== SMNDC1 co-immunoprecipitation from mouse alpha-TC1.6 pancreatic alpha cells ==

SMNDC1 (also called SPF30) is a spliceosome-associated protein with a Tudor domain. Here it was immunoprecipitated from a mouse glucagon-producing alpha cell line and compared with control pull-downs to find its binding partners. Knocking SMNDC1 down in these cells shifts them away from alpha cell gene programmes and raises the beta cell factor Pdx1, which the study links to BAF and Atrx chromatin remodelling complexes.

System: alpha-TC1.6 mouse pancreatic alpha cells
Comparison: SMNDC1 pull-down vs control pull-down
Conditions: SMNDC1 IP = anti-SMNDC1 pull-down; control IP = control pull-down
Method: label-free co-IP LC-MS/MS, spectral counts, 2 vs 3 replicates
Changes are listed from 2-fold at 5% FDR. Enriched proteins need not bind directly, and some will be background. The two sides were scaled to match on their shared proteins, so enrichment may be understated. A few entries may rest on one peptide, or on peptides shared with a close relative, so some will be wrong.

Of 837 proteins tested, 75 were enriched.

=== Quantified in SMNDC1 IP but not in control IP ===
{"Symbol": "Prrc2c", "Replicates detected": "2/2"}
{"Symbol": "Ccar2", "Replicates detected": "2/2"}
{"Symbol": "Atrx", "Replicates detected": "2/2"}
{"Symbol": "Prrc2a", "Replicates detected": "2/2"}
{"Symbol": "Upf1", "Replicates detected": "2/2"}
{"Symbol": "Smarcc2", "Replicates detected": "2/2"}
{"Symbol": "Smndc1", "Replicates detected": "2/2"}
{"Symbol": "FAM120A", "Replicates detected": "2/2"}
{"Symbol": "Prrc2b", "Replicates detected": "2/2"}
{"Symbol": "Gphn", "Replicates detected": "2/2"}
{"Symbol": "Atxn2l", "Replicates detected": "2/2"}
{"Symbol": "Caprin1", "Replicates detected": "2/2"}
{"Symbol": "Paat", "Replicates detected": "2/2"}
{"Symbol": "Pdk3", "Replicates detected": "2/2"}
{"Symbol": "Anapc1", "Replicates detected": "2/2"}
{"Symbol": "Fxr2", "Replicates detected": "2/2"}
{"Symbol": "Pdk2", "Replicates detected": "2/2"}
{"Symbol": "Matr3", "Replicates detected": "2/2"}
{"Symbol": "Nufip2", "Replicates detected": "2/2"}
{"Symbol": "Ncoa3", "Replicates detected": "2/2"}
{"Symbol": "Bub3", "Replicates detected": "2/2"}
{"Symbol": "Ybx3", "Replicates detected": "2/2"}
{"Symbol": "G3bp2", "Replicates detected": "2/2"}
{"Symbol": "Sqstm1", "Replicates detected": "2/2"}
{"Symbol": "Eif4g1", "Replicates detected": "2/2"}
{"Symbol": "Thrap3", "Replicates detected": "2/2"}
{"Symbol": "Kmt2c", "Replicates detected": "2/2"}
{"Symbol": "Anapc5", "Replicates detected": "2/2"}
{"Symbol": "Sf3b1", "Replicates detected": "2/2"}
{"Symbol": "Cdc23", "Replicates detected": "2/2"}
{"Symbol": "Ilf3", "Replicates detected": "2/2"}
{"Symbol": "Bckdha", "Replicates detected": "2/2"}
{"Symbol": "Top3b", "Replicates detected": "2/2"}
{"Symbol": "Csnk2a1", "Replicates detected": "2/2"}
{"Symbol": "Sf3b3", "Replicates detected": "2/2"}
{"Symbol": "Hnrnpl", "Replicates detected": "2/2"}
{"Symbol": "Syncrip", "Replicates detected": "2/2"}
{"Symbol": "Rab11fip2", "Replicates detected": "2/2"}
{"Symbol": "Mki67", "Replicates detected": "2/2"}
{"Symbol": "Ncbp1", "Replicates detected": "2/2"}
{"Symbol": "Smarcc1", "Replicates detected": "2/2"}
{"Symbol": "Lmnb1", "Replicates detected": "2/2"}
{"Symbol": "Rbm14", "Replicates detected": "2/2"}
{"Symbol": "Fam120c", "Replicates detected": "2/2"}
{"Symbol": "Cdc16", "Replicates detected": "2/2"}
{"Symbol": "Snrpa", "Replicates detected": "2/2"}
{"Symbol": "Pcsk2", "Replicates detected": "2/2"}
{"Symbol": "Stau1", "Replicates detected": "2/2"}
{"Symbol": "Smarce1", "Replicates detected": "2/2"}
{"Symbol": "Ncoa6", "Replicates detected": "2/2"}
{"Symbol": "Raly", "Replicates detected": "2/2"}
{"Symbol": "Foxp1", "Replicates detected": "2/2"}
{"Symbol": "Synrg", "Replicates detected": "2/2"}
{"Symbol": "Smarca4", "Replicates detected": "2/2"}
{"Symbol": "Cdk12", "Replicates detected": "2/2"}
{"Symbol": "Dynll2", "Replicates detected": "2/2"}
{"Symbol": "Bckdhb", "Replicates detected": "2/2"}
{"Symbol": "Safb", "Replicates detected": "2/2"}
{"Symbol": "Snrnp70", "Replicates detected": "2/2"}
{"Symbol": "Wrnip1", "Replicates detected": "2/2"}
{"Symbol": "Snrnp200", "Replicates detected": "2/2"}
{"Symbol": "Fus", "Replicates detected": "2/2"}
{"Symbol": "Nono", "Replicates detected": "2/2"}
{"Symbol": "Pum2", "Replicates detected": "2/2"}
{"Symbol": "Rpl26", "Replicates detected": "2/2"}
{"Symbol": "Macroh2a1", "Replicates detected": "2/2"}
{"Symbol": "Sf3a1", "Replicates detected": "2/2"}
{"Symbol": "Eif3b", "Replicates detected": "2/2"}
{"Symbol": "Top1", "Replicates detected": "2/2"}
{"Symbol": "Snrpd3", "Replicates detected": "2/2"}
{"Symbol": "Foxp2", "Replicates detected": "2/2"}
{"Symbol": "Tardbp", "Replicates detected": "2/2"}
{"Symbol": "Eif3a", "Replicates detected": "2/2"}
{"Symbol": "Dhx15", "Replicates detected": "2/2"}
{"Symbol": "Cbx5", "Replicates detected": "2/2"}

Besides the bait, enriched proteins include the chromatin regulators ATRX and the SWI/SNF subunit SMARCC2, the spliceosomal Sm protein SNRPD3, and RNA-binding factors such as the PRRC2 family and UPF1. Subunits of mitochondrial pyruvate, 2-oxoglutarate and branched-chain 2-oxoacid dehydrogenase complexes also rank high. These are large, abundant complexes that often stick to affinity beads, so they are unlikely to be direct partners of a nuclear splicing factor.